CTHT_0072210, Small ribosomal subunit protein bS6m in Chaetomium thermophilum

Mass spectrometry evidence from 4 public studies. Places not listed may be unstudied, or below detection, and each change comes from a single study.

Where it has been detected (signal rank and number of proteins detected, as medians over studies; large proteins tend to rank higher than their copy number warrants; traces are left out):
• mycelium; rank 1800 of 3700 (1 study)
• cultured cells; rank 2200 of 5000 (1 study)

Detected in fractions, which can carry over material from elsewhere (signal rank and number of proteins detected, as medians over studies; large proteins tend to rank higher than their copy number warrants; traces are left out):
• cultured cells, high-molecular-weight SEC fractions; rank 810 of 3000 (1 study)

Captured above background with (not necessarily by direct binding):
• SND3-TwinStrep/CCDC47-FLAG pull-down vs wild-type control pull-down, both in the ribosome-pellet fraction [ribosome-pellet fraction of anti-FLAG pull-downs from Chaetomium thermophilum membranes]: quantified only in SND3/CCDC47 pellet (n=4)